**LOC123085627 – Aminotransferase class I/classII domain-containing protein, Triticum aestivum [A0A3B6HR42]**

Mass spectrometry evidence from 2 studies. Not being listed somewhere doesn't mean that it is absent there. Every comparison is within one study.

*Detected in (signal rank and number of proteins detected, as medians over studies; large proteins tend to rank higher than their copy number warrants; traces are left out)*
wheat flour; no. 360 of 1900 (1 study)
sourdough bread (microbial community with Triticum aestivum); no. 510 of 1800 (1 study)
sourdough (microbial community with Triticum aestivum); no. 820 of 2500 (1 study)
yeast bread (Triticum aestivum with Saccharomyces cerevisiae); no. 610 of 1400 (1 study)
leaf; no. 2000 of 4100 (1 study)